**Compounds identified in an ethanol extract of oolong tea (Camellia sinensis)**

A commercial oolong tea was extracted with ethanol and analysed by reversed-phase liquid chromatography with tandem mass spectrometry in positive ion mode, and compounds were named by library matching of fragment spectra. Oolong is a partially oxidised tea, made by processing Camellia sinensis leaves somewhere between green and black tea.

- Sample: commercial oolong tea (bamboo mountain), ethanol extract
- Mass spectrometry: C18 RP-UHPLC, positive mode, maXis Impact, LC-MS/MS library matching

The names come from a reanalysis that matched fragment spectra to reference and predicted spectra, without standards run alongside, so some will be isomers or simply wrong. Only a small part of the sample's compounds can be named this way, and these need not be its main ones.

- 12-Hydroxyjasmonic acid
- 5'-Deoxy-5'-(methylsulfinyl)adenosine
- Epigallocatechin
- Loliolide
- Phenylalanine
- Theobromine
- Tryptophan

Several identifications are typical leaf metabolites: the flavan-3-ol epigallocatechin, the carotenoid-derived lactone loliolide, and 12-hydroxyjasmonic acid, a breakdown product of the plant hormone jasmonic acid. Theobromine, a minor tea methylxanthine, and aromatic amino acids were also matched.